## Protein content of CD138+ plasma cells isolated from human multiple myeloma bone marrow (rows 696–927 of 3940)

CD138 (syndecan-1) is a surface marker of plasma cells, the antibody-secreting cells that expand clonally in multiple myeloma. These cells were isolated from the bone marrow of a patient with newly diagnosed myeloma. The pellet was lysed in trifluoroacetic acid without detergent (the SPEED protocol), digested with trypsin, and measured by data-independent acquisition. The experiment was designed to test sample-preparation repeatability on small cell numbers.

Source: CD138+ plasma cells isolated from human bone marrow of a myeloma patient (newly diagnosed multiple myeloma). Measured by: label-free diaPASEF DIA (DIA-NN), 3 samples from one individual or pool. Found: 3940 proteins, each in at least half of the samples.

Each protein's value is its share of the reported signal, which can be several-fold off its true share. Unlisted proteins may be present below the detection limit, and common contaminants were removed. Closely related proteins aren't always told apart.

symbol	description	share (%)
SUMF2	Inactive C-alpha-formylglycine-generating enzyme 2	0.026
LETM1	Mitochondrial proton/calcium exchanger protein	0.026
SPR	Sepiapterin reductase	0.026
QDPR	Dihydropteridine reductase	0.026
TRMT112	Multifunctional methyltransferase subunit TRM112-like protein	0.026
GSPT1	Eukaryotic peptide chain release factor GTP-binding subunit ERF3A	0.026
SEC61A1	Protein transport protein Sec61 subunit alpha isoform 1	0.026
SEPTIN7	Septin-7	0.026
DDX5	Probable ATP-dependent RNA helicase DDX5	0.026
TOMM70	Mitochondrial import receptor subunit TOM70	0.026
ALG2	Alpha-1,3/1,6-mannosyltransferase ALG2	0.026
PABPC1	Polyadenylate-binding protein 1	0.026
SEC23A	Protein transport protein Sec23A	0.026
PSMC6	26S proteasome regulatory subunit 10B	0.026
IVD	Isovaleryl-CoA dehydrogenase, mitochondrial	0.026
CRAT	Carnitine O-acetyltransferase	0.026
PFDN6	Prefoldin subunit 6	0.026
SFXN1	Sideroflexin-1	0.026
FARSB	Phenylalanine--tRNA ligase beta subunit	0.026
SH3GLB2	Endophilin-B2	0.026
DARS1	Aspartate--tRNA ligase, cytoplasmic	0.026
SGTA	Small glutamine-rich tetratricopeptide repeat-containing protein alpha	0.026
MLEC	Malectin	0.025
LUC7L2	Putative RNA-binding protein Luc7-like 2	0.025
LMF1	Lipase maturation factor 1	0.025
CA1	Carbonic anhydrase 1	0.025
EIF3D	Eukaryotic translation initiation factor 3 subunit D	0.025
IDUA	Alpha-L-iduronidase	0.025
MRRF	Ribosome-recycling factor, mitochondrial	0.025
IL16	Pro-interleukin-16	0.025
IDH3B	Isocitrate dehydrogenase [NAD] subunit beta, mitochondrial	0.025
PABPN1	Polyadenylate-binding protein 2	0.025
CPNE1	Copine-1	0.025
PDIA5	Protein disulfide-isomerase A5	0.025
MIX23	Protein MIX23	0.025
RAB14	Ras-related protein Rab-14	0.025
UAP1	UDP-N-acetylhexosamine pyrophosphorylase	0.025
EIF6	Eukaryotic translation initiation factor 6	0.025
HDDC2	5'-deoxynucleotidase HDDC2	0.025
NSF	Vesicle-fusing ATPase	0.025
ATP13A1	Endoplasmic reticulum transmembrane helix translocase	0.025
HNRNPF	Heterogeneous nuclear ribonucleoprotein F	0.025
RAB1A	Ras-related protein Rab-1A	0.025
COX17	Cytochrome c oxidase copper chaperone	0.025
HMGN4	High mobility group nucleosome-binding domain-containing protein 4	0.025
PSMB2	Proteasome subunit beta type-2	0.025
EBP	3-beta-hydroxysteroid-Delta(8),Delta(7)-isomerase	0.025
PGM2	Phosphopentomutase	0.025
PNP	Purine nucleoside phosphorylase	0.024
NAPA	Alpha-soluble NSF attachment protein	0.024
NASP	Nuclear autoantigenic sperm protein	0.024
MAP2K2	Dual specificity mitogen-activated protein kinase kinase 2	0.024
ATAD3A	ATPase family AAA domain-containing protein 3A	0.024
BHLHA15	Class A basic helix-loop-helix protein 15	0.024
U2AF2	Splicing factor U2AF 65 kDa subunit	0.024
SARS1	Serine--tRNA ligase, cytoplasmic	0.024
CNPY3	Protein canopy homolog 3	0.024
CAPZA1	F-actin-capping protein subunit alpha-1	0.024
UBE2N	Ubiquitin-conjugating enzyme E2 N	0.024
AK1	Adenylate kinase isoenzyme 1	0.024
CBR1	Carbonyl reductase [NADPH] 1	0.024
CCT2	T-complex protein 1 subunit beta	0.024
MAN1A1	Mannosyl-oligosaccharide 1,2-alpha-mannosidase IA	0.024
NOP10	H/ACA ribonucleoprotein complex subunit 3	0.024
ALYREF	THO complex subunit 4	0.024
IGLL5	Immunoglobulin lambda-like polypeptide 5	0.024
YARS1	Tyrosine--tRNA ligase, cytoplasmic	0.024
HIBADH	3-hydroxyisobutyrate dehydrogenase, mitochondrial	0.024
DNPEP	Aspartyl aminopeptidase	0.024
EIF3G	Eukaryotic translation initiation factor 3 subunit G	0.024
MPO	Myeloperoxidase	0.024
SEPTIN6	Septin-6	0.024
FABP5	Fatty acid-binding protein 5	0.024
PSMA1	Proteasome subunit alpha type-1	0.024
CORO1A	Coronin-1A	0.024
GM2A	Ganglioside GM2 activator	0.024
ERO1A	ERO1-like protein alpha	0.024
TNPO1	Transportin-1	0.024
PSMB5	Proteasome subunit beta type-5	0.024
LRPPRC	Leucine-rich PPR motif-containing protein, mitochondrial	0.024
SSR3	Translocon-associated protein subunit gamma	0.024
RAC1	Ras-related C3 botulinum toxin substrate 1	0.024
TLN1	Talin-1	0.023
TOMM22	Mitochondrial import receptor subunit TOM22 homolog	0.023
NDUFS1	NADH-ubiquinone oxidoreductase 75 kDa subunit, mitochondrial	0.023
GTF2I	General transcription factor II-I	0.023
SUCLG2	Succinate--CoA ligase [GDP-forming] subunit beta, mitochondrial	0.023
TGOLN2	Trans-Golgi network integral membrane protein 2	0.023
USP5	Ubiquitin carboxyl-terminal hydrolase 5	0.023
CAPN2	Calpain-2 catalytic subunit	0.023
NUCB1	Nucleobindin-1	0.023
CAT	Catalase	0.023
EIF3B	Eukaryotic translation initiation factor 3 subunit B	0.023
PRPF19	Pre-mRNA-processing factor 19	0.023
CACYBP	Calcyclin-binding protein	0.023
PTMA	Prothymosin alpha	0.023
AIFM1	Apoptosis-inducing factor 1, mitochondrial	0.023
NDUFAF4	NADH dehydrogenase [ubiquinone] 1 alpha subcomplex assembly factor 4	0.023
MAT2A	S-adenosylmethionine synthase isoform type-2	0.023
CLTB	Clathrin light chain B	0.023
GMFG	Glia maturation factor gamma	0.023
RBBP4	Histone-binding protein RBBP4	0.023
PDXK	Pyridoxal kinase	0.023
PLEC	Plectin	0.023
MTPN	Myotrophin	0.023
MRPS9	Small ribosomal subunit protein uS9m	0.023
GOT1	Aspartate aminotransferase, cytoplasmic	0.023
NUMA1	Nuclear mitotic apparatus protein 1	0.023
CCT3	T-complex protein 1 subunit gamma	0.023
PRPS1	Ribose-phosphate pyrophosphokinase 1	0.023
PCBD2	Pterin-4-alpha-carbinolamine dehydratase 2	0.023
CAPNS1	Calpain small subunit 1	0.023
APMAP	Adipocyte plasma membrane-associated protein	0.023
SRPRA	Signal recognition particle receptor subunit alpha	0.023
OSBP	Oxysterol-binding protein 1	0.023
PSMD9	26S proteasome non-ATPase regulatory subunit 9	0.023
PSMA2	Proteasome subunit alpha type-2	0.023
RPN2	Dolichyl-diphosphooligosaccharide--protein glycosyltransferase subunit 2	0.022
STT3A	Dolichyl-diphosphooligosaccharide--protein glycosyltransferase subunit STT3A	0.022
TMED4	Transmembrane emp24 domain-containing protein 4	0.022
DERL3	Derlin-3	0.022
HARS2	Histidine--tRNA ligase, mitochondrial	0.022
PSMD4	26S proteasome non-ATPase regulatory subunit 4	0.022
CIRBP	Cold-inducible RNA-binding protein	0.022
EIF3CL	Eukaryotic translation initiation factor 3 subunit C-like protein	0.022
COMTD1	Catechol O-methyltransferase domain-containing protein 1	0.022
LARS1	Leucine--tRNA ligase, cytoplasmic	0.022
EPHX1	Epoxide hydrolase 1	0.022
KHSRP	Far upstream element-binding protein 2	0.022
GRPEL1	GrpE protein homolog 1, mitochondrial	0.022
DDX6	Probable ATP-dependent RNA helicase DDX6	0.022
ZNF22	Zinc finger protein 22	0.022
CMPK1	UMP-CMP kinase	0.022
CDC42	Cell division control protein 42 homolog	0.022
SUMO1	Small ubiquitin-related modifier 1	0.022
DDX21	Nucleolar RNA helicase 2	0.022
KTN1	Kinectin	0.022
TCP1	T-complex protein 1 subunit alpha	0.022
CD9	CD9 antigen	0.022
ALG1	Chitobiosyldiphosphodolichol beta-mannosyltransferase	0.022
NDUFS2	NADH dehydrogenase [ubiquinone] iron-sulfur protein 2, mitochondrial	0.022
SNRPD1	Small nuclear ribonucleoprotein Sm D1	0.022
LSM4	U6 snRNA-associated Sm-like protein LSm4	0.022
DBT	Lipoamide acyltransferase component of branched-chain alpha-keto acid dehydrogenase complex, mitochondrial	0.022
CNP	2',3'-cyclic-nucleotide 3'-phosphodiesterase	0.022
SCO1	Protein SCO1 homolog, mitochondrial	0.022
SEC22B	Vesicle-trafficking protein SEC22b	0.021
FARSA	Phenylalanine--tRNA ligase alpha subunit	0.021
VAPA	Vesicle-associated membrane protein-associated protein A	0.021
CTSC	Dipeptidyl peptidase 1	0.021
PPT1	Palmitoyl-protein thioesterase 1	0.021
SAMHD1	Deoxynucleoside triphosphate triphosphohydrolase SAMHD1	0.021
PDCD6	Programmed cell death protein 6	0.021
TST	Thiosulfate sulfurtransferase	0.021
CPT2	Carnitine O-palmitoyltransferase 2, mitochondrial	0.021
PSMD6	26S proteasome non-ATPase regulatory subunit 6	0.021
MPDU1	Mannose-P-dolichol utilization defect 1 protein	0.021
ENO2	Gamma-enolase	0.021
CHMP4B	Charged multivesicular body protein 4b	0.021
LYRM7	Complex III assembly factor LYRM7	0.021
HARS1	Histidine--tRNA ligase, cytoplasmic	0.021
EIF4G1	Eukaryotic translation initiation factor 4 gamma 1	0.021
NCAM1	Neural cell adhesion molecule 1	0.021
SSR1	Translocon-associated protein subunit alpha	0.021
GNAI2	Guanine nucleotide-binding protein G(i) subunit alpha-2	0.021
PMPCB	Mitochondrial-processing peptidase subunit beta	0.021
LARP1	La-related protein 1	0.021
TMPO	Lamina-associated polypeptide 2, isoforms beta/gamma	0.021
NUDC	Nuclear migration protein nudC	0.021
TXNL1	Thioredoxin-like protein 1	0.021
NDUFB4	NADH dehydrogenase [ubiquinone] 1 beta subcomplex subunit 4	0.021
GLYR1	Cytokine-like nuclear factor N-PAC	0.021
FAM98B	Protein FAM98B	0.021
PTK2B	Protein-tyrosine kinase 2-beta	0.021
EDF1	Endothelial differentiation-related factor 1	0.021
HAGH	Hydroxyacylglutathione hydrolase, mitochondrial	0.021
GLT8D1	Glycosyltransferase 8 domain-containing protein 1	0.021
PSPC1	Paraspeckle component 1	0.021
ACTBL2	Beta-actin-like protein 2	0.021
SF3B5	Splicing factor 3B subunit 5	0.021
SEC24B	Protein transport protein Sec24B	0.02
AHNAK	Neuroblast differentiation-associated protein AHNAK	0.02
GCDH	Glutaryl-CoA dehydrogenase, mitochondrial	0.02
LGALS3	Galectin-3	0.02
DIABLO	Diablo IAP-binding mitochondrial protein	0.02
RPA3	Replication protein A 14 kDa subunit	0.02
TAF15	TATA-binding protein-associated factor 2N	0.02
PPP1CA	Serine/threonine-protein phosphatase PP1-alpha catalytic subunit	0.02
PURB	Transcriptional regulator protein Pur-beta	0.02
RANBP2	E3 SUMO-protein ligase RanBP2	0.02
EIF4E	Eukaryotic translation initiation factor 4E	0.02
SEC23IP	SEC23-interacting protein	0.02
FAH	Fumarylacetoacetase	0.02
TIMM44	Mitochondrial import inner membrane translocase subunit TIM44	0.02
PSIP1	PC4 and SFRS1-interacting protein	0.02
ETHE1	Persulfide dioxygenase ETHE1, mitochondrial	0.02
MTHFD1	C-1-tetrahydrofolate synthase, cytoplasmic	0.02
FERMT3	Fermitin family homolog 3	0.02
QARS1	Glutamine--tRNA ligase	0.02
MAN2B1	Lysosomal alpha-mannosidase	0.02
HNRNPH2	Heterogeneous nuclear ribonucleoprotein H2	0.02
GCN1	Stalled ribosome sensor GCN1	0.02
PUF60	Poly(U)-binding-splicing factor PUF60	0.02
HNRNPA0	Heterogeneous nuclear ribonucleoprotein A0	0.02
PGD	6-phosphogluconate dehydrogenase, decarboxylating	0.02
ADAR	Double-stranded RNA-specific adenosine deaminase	0.02
AGA	N(4)-(beta-N-acetylglucosaminyl)-L-asparaginase	0.02
SUPT16H	FACT complex subunit SPT16	0.02
VAT1	Synaptic vesicle membrane protein VAT-1 homolog	0.02
PCBP2	Poly(rC)-binding protein 2	0.02
PSMC3	26S proteasome regulatory subunit 6A	0.02
TCERG1	Transcription elongation regulator 1	0.02
MRPS18A	Large ribosomal subunit protein mL66	0.02
TMA7	Translation machinery-associated protein 7	0.02
BPNT2	Golgi-resident adenosine 3',5'-bisphosphate 3'-phosphatase	0.02
PHYKPL	5-phosphohydroxy-L-lysine phospho-lyase	0.02
GNB1	Guanine nucleotide-binding protein G(I)/G(S)/G(T) subunit beta-1	0.02
MRPL38	Large ribosomal subunit protein mL38	0.02
EIF3K	Eukaryotic translation initiation factor 3 subunit K	0.02
LSM8	U6 snRNA-associated Sm-like protein LSm8	0.02
NUP205	Nuclear pore complex protein Nup205	0.02
FAM136A	Protein FAM136A	0.02
STRBP	Spermatid perinuclear RNA-binding protein	0.02
PHGDH	D-3-phosphoglycerate dehydrogenase	0.02
GOT2	Aspartate aminotransferase, mitochondrial	0.02
USP14	Ubiquitin carboxyl-terminal hydrolase 14	0.019
MRPL22	Large ribosomal subunit protein uL22m	0.019
NDUFA2	NADH dehydrogenase [ubiquinone] 1 alpha subcomplex subunit 2	0.019
MAT2B	Methionine adenosyltransferase 2 subunit beta	0.019
CLINT1	Clathrin interactor 1	0.019
NPC2	NPC intracellular cholesterol transporter 2	0.019
FDPS	Farnesyl pyrophosphate synthase	0.019